# Os01g0168300 protein (P0028E10.18), Oryza sativa

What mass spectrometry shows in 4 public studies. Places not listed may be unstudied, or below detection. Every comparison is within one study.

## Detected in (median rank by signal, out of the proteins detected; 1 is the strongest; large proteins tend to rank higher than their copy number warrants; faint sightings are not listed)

shoot | rank 1900 of 4300 (1 study)
shoot (Oryza sativa with Rhizoctonia solani) | rank 1900 of 4300 (1 study)
leaf | rank 3300 of 8200 (2 studies, 1700 to 4800)
seedling | rank 2700 of 4200 (1 study)

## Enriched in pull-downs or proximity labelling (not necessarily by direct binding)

pull-down from GPX1-overexpressing line vs wild type, in pull-downs from native extracts of 2-week-old rice seedlings: 3.5-fold (n=3)